## pepPI Xaa-Pro aminopeptidase 1, Streptomyces coelicolor [P0A3Z1]

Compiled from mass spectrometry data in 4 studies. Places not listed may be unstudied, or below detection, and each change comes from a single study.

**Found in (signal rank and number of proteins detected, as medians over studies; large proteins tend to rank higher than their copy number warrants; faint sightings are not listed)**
* cultured cells — rank 250 of 1900 (4 studies, 92 to 380)

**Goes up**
* strain 2H1I vs wild type [Streptomyces coelicolor colonies grown on SFM agar]: 1.6× (n=3)
* strain 9H1B vs wild type [Streptomyces coelicolor colonies grown on SFM agar]: 1.5× (n=3)